yozO (Uncharacterized protein YozO), Bacillus subtilis

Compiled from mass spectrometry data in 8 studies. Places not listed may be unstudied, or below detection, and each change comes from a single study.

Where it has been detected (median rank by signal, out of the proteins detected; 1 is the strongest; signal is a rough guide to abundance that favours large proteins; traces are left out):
cultured cells | #770 of 1700 (6 studies, 690 to 1100)
pellicle biofilm | #1000 of 2500 (1 study)
spores | #1100 of 1800 (1 study)

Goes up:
Bacillus subtilis strain 168 (KM0) cells grown in mineral salt medium; 75 g/L surfactin (10 min) vs untreated: 2-fold (n=3)
Bacillus subtilis PY79 wild-type cells; 3% ethanol (60 min) vs untreated: 2.4-fold (n=3)
Bacillus subtilis PY79 cells with clean deletion of rsbRA-rsbS and all other stressosome components; 3% ethanol (60 min) vs untreated, in stressosome deletion strain: 3-fold (n=3)
Bacillus subtilis PY79 cells with stop codons in rsbRA and rsbS and deletion of other stressosome components; 3% ethanol (60 min) vs untreated, in rsbRA/rsbS stop-codon strain: 2.5-fold (n=3)